argJ, Arginine biosynthesis bifunctional protein ArgJ in Pseudomonas putida

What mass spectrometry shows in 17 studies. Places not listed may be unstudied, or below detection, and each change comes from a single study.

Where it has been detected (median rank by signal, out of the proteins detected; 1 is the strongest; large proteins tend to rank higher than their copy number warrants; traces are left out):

- cultured cells	no. 480 of 2000 (16 studies, middle half 430 to 520)

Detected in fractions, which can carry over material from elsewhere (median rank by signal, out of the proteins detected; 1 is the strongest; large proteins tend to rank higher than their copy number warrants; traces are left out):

- cultured cells, membranes	no. 390 of 2400 (1 study)

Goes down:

- acetate vs glucose as carbon source — Pseudomonas putida KT2440 wild-type strain cultures — 1.7x (n=3)
- CRISPRi PP_0368+PP_0751+PP_0812 vs control strain — Pseudomonas putida KT2440 CRISPRi strains engineered for isoprenol production — 1.5x (n=3)
- CRISPRi PP_0368+PP_0751+PP_4189 vs control strain — Pseudomonas putida KT2440 CRISPRi strains engineered for isoprenol production — 1.7x (n=3)
- CRISPRi PP_0812+PP_0813+PP_1317 vs control strain — Pseudomonas putida KT2440 CRISPRi strains engineered for isoprenol production — 1.7x (n=3)
- CRISPRi PP_0812+PP_0813+PP_4189 vs control strain — Pseudomonas putida KT2440 CRISPRi strains engineered for isoprenol production — 1.8x (n=3)
- gacA E197K and fabB L77P double mutant vs parental strain, both grown in 100 mM acetate — genome-reduced Pseudomonas putida KT2440 SEM1.4 cells grown on acetate minimal medium — 1.5x (n=4)